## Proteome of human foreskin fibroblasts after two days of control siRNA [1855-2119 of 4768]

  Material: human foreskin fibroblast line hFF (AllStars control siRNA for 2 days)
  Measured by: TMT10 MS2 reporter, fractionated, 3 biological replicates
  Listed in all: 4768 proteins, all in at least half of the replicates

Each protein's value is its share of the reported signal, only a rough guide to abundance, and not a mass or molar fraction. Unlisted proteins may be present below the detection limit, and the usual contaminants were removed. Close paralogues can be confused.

1855. LSM2: 110 ppm
1856. ADGRA2: 110 ppm
1857. DDX24: 110 ppm
1858. PPIL1: 110 ppm
1859. ERLEC1: 110 ppm
1860. LIN7C: 110 ppm
1861. PDCD10: 110 ppm
1862. IST1: 110 ppm
1863. PTMA: 110 ppm
1864. UTP11: 110 ppm
1865. NOP16: 110 ppm
1866. TMTC3: 110 ppm
1867. MMP3: 110 ppm
1868. IGF2: 110 ppm
1869. RIPK1: 110 ppm
1870. CSTF2T: 110 ppm
1871. LAMP1: 110 ppm
1872. PHF5A: 110 ppm
1873. ANKRD28: 110 ppm
1874. PSMB2: 110 ppm
1875. DCTN5: 110 ppm
1876. EEF1E1: 110 ppm
1877. PTPN12: 110 ppm
1878. TRIP12: 110 ppm
1879. CLASP1: 110 ppm
1880. NEMF: 110 ppm
1881. ARMT1: 110 ppm
1882. NUDCD3: 110 ppm
1883. ZFYVE16: 110 ppm
1884. CHMP2B: 100 ppm
1885. NT5C2: 100 ppm
1886. TIMM9: 100 ppm
1887. LIPA: 100 ppm
1888. RCN3: 100 ppm
1889. RBM17: 100 ppm
1890. CLPP: 100 ppm
1891. MAP1LC3B/MAP1LC3B2: 100 ppm
1892. CD81: 100 ppm
1893. FAM50A: 100 ppm
1894. CHCHD3: 100 ppm
1895. MINPP1: 100 ppm
1896. FAHD2A/FAHD2B: 100 ppm
1897. PCM1: 100 ppm
1898. ARPIN: 100 ppm
1899. PBXIP1: 100 ppm
1900. LUC7L3: 100 ppm
1901. UTP4: 100 ppm
1902. CUTA: 100 ppm
1903. RPF2: 100 ppm
1904. SLTM: 100 ppm
1905. UBE2K: 100 ppm
1906. TBC1D13: 100 ppm
1907. VPS39: 100 ppm
1908. UBXN4: 100 ppm
1909. TECR: 100 ppm
1910. RBM12: 100 ppm
1911. MYL9: 100 ppm
1912. ARHGAP17: 100 ppm
1913. GLRX: 100 ppm
1914. RAB31: 100 ppm
1915. VPS33B: 100 ppm
1916. RBBP4: 100 ppm
1917. UCHL3: 100 ppm
1918. ACSL1: 100 ppm
1919. TRNT1: 100 ppm
1920. MRPL11: 100 ppm
1921. PTTG1IP: 100 ppm
1922. DHFR: 100 ppm
1923. SKP1: 100 ppm
1924. SLC25A1: 100 ppm
1925. SPECC1L: 100 ppm
1926. ERBIN: 100 ppm
1927. LSM4: 100 ppm
1928. MAD2L1: 100 ppm
1929. ECH1: 100 ppm
1930. GNB4: 100 ppm
1931. POFUT1: 100 ppm
1932. FAM98B: 100 ppm
1933. UHRF1: 100 ppm
1934. NDUFA10: 100 ppm
1935. HEATR1: 100 ppm
1936. UBE2Z: 100 ppm
1937. KIF11: 100 ppm
1938. WDR36: 100 ppm
1939. WASL: 100 ppm
1940. PRPS2: 100 ppm
1941. PRNP: 100 ppm
1942. RABGEF1: 100 ppm
1943. RGN: 100 ppm
1944. RDH11: 100 ppm
1945. DDR2: 100 ppm
1946. COPZ2: 100 ppm
1947. PSMD10: 100 ppm
1948. UBE2E3/UBE2E2/UBE2E1: 100 ppm
1949. SLC39A14: 100 ppm
1950. FDXR: 100 ppm
1951. IPO4: 100 ppm
1952. SART1: 100 ppm
1953. VAMP2: 100 ppm
1954. ARL1: 100 ppm
1955. MRPL39: 100 ppm
1956. ATP6V0A1: 100 ppm
1957. ADAMTS1: 100 ppm
1958. FNDC3A: 100 ppm
1959. EPS8L2: 100 ppm
1960. UBE2V1: 99 ppm
1961. NDUFS2: 99 ppm
1962. NAA25: 99 ppm
1963. DARS2: 99 ppm
1964. DAP3: 99 ppm
1965. HDAC1: 99 ppm
1966. PPP4R3A: 99 ppm
1967. FTO: 99 ppm
1968. NUP155: 99 ppm
1969. ATG7: 99 ppm
1970. PHLDB1: 99 ppm
1971. GTPBP1: 98 ppm
1972. QNG1: 98 ppm
1973. CDK11B/CDK11A: 98 ppm
1974. BAIAP2: 98 ppm
1975. RANBP3: 98 ppm
1976. RNMT: 98 ppm
1977. CCDC50: 98 ppm
1978. PTK2: 98 ppm
1979. SUMO3: 98 ppm
1980. EHD3: 98 ppm
1981. EIF4A2: 98 ppm
1982. RIPK2: 98 ppm
1983. SNRPD3: 98 ppm
1984. RAVER1: 97 ppm
1985. WDR11: 97 ppm
1986. BRK1: 97 ppm
1987. MMP1: 97 ppm
1988. AIP: 97 ppm
1989. GSK3B: 97 ppm
1990. MICAL1: 97 ppm
1991. UAP1L1: 97 ppm
1992. OS9: 96 ppm
1993. SMTN: 96 ppm
1994. HEBP1: 96 ppm
1995. SGCD: 96 ppm
1996. IGBP1: 96 ppm
1997. MRPS35: 95 ppm
1998. LYPLAL1: 95 ppm
1999. DTD1: 95 ppm
2000. WDR5: 95 ppm
2001. CYCS: 95 ppm
2002. CHMP5: 95 ppm
2003. LNPK: 95 ppm
2004. CYP51A1: 95 ppm
2005. CTNNBL1: 95 ppm
2006. ANKRD17: 95 ppm
2007. APRT: 95 ppm
2008. COL18A1: 95 ppm
2009. TNFRSF11B: 95 ppm
2010. COMMD10: 94 ppm
2011. UBAP2: 94 ppm
2012. EMC4: 94 ppm
2013. CARS2: 94 ppm
2014. SRSF11: 94 ppm
2015. ACAT2: 94 ppm
2016. NHLRC2: 94 ppm
2017. DAD1: 94 ppm
2018. RPRD1B: 94 ppm
2019. ATP6V1G1: 94 ppm
2020. GPNMB: 94 ppm
2021. PPIE: 94 ppm
2022. VRK1: 94 ppm
2023. NF2: 93 ppm
2024. COPZ1: 93 ppm
2025. ACSS2: 93 ppm
2026. SRGAP1: 93 ppm
2027. COX7A2L: 93 ppm
2028. SLC12A4/SLC12A6: 93 ppm
2029. EPHA2: 93 ppm
2030. ARAP1: 93 ppm
2031. FAH: 93 ppm
2032. MRPL37: 93 ppm
2033. ARL3: 92 ppm
2034. CKB: 92 ppm
2035. NDUFA12: 92 ppm
2036. LAMP2: 92 ppm
2037. SH3GLB1: 92 ppm
2038. TIAL1: 92 ppm
2039. LTV1: 92 ppm
2040. INPPL1: 92 ppm
2041. H2AZ2/H2AZ1: 92 ppm
2042. BRD4: 92 ppm
2043. SKIC8: 92 ppm
2044. UFC1: 92 ppm
2045. ELOC: 92 ppm
2046. PFDN1: 92 ppm
2047. NUP107: 92 ppm
2048. PPP6C: 91 ppm
2049. TMA7/TMA7B: 91 ppm
2050. NUP62: 91 ppm
2051. SYPL1: 91 ppm
2052. RRM2: 91 ppm
2053. MOV10: 91 ppm
2054. MYO1D: 91 ppm
2055. RETSAT: 90 ppm
2056. NAXE: 90 ppm
2057. ADRM1: 90 ppm
2058. LEMD2: 90 ppm
2059. SPG21: 90 ppm
2060. PRKG1: 90 ppm
2061. ARL8A: 90 ppm
2062. CTSK: 90 ppm
2063. ACTR1B: 90 ppm
2064. ATP5ME: 90 ppm
2065. LARP4B: 90 ppm
2066. PARN: 90 ppm
2067. MXRA8: 90 ppm
2068. PEA15: 90 ppm
2069. DDRGK1: 90 ppm
2070. MFGE8: 90 ppm
2071. ACP2: 89 ppm
2072. VPS11: 89 ppm
2073. SIPA1L1: 89 ppm
2074. SH2D4A: 89 ppm
2075. P3H3: 89 ppm
2076. FAU: 89 ppm
2077. MEMO1: 89 ppm
2078. H1-1: 89 ppm
2079. STX7: 89 ppm
2080. USP47: 89 ppm
2081. RALA: 89 ppm
2082. EXOC6B: 89 ppm
2083. MAN2B1: 89 ppm
2084. MEAK7: 89 ppm
2085. DAP: 88 ppm
2086. CAP2: 88 ppm
2087. TGFB1I1: 88 ppm
2088. XRCC1: 88 ppm
2089. AIDA: 88 ppm
2090. EMILIN2: 88 ppm
2091. SCRIB: 88 ppm
2092. CCNY: 88 ppm
2093. MYH14: 88 ppm
2094. RAP1A: 88 ppm
2095. NCOA4: 88 ppm
2096. SURF6: 88 ppm
2097. CSTF2: 88 ppm
2098. CSNK2A2: 88 ppm
2099. TRAPPC9: 88 ppm
2100. SEC62: 88 ppm
2101. TOR1AIP2: 88 ppm
2102. EXOSC7: 88 ppm
2103. RBPMS: 88 ppm
2104. MICU1: 87 ppm
2105. SUPT6H: 87 ppm
2106. RPA3: 87 ppm
2107. GLTP: 87 ppm
2108. PUM1: 87 ppm
2109. TIMP1: 87 ppm
2110. WDR43: 87 ppm
2111. TAX1BP1: 87 ppm
2112. SNX18: 87 ppm
2113. MT-CO2: 87 ppm
2114. GOLM1: 87 ppm
2115. EFHD2: 87 ppm
2116. DHX36: 87 ppm
2117. ALDH6A1: 87 ppm
2118. MAPK3: 87 ppm
2119. M6PR: 87 ppm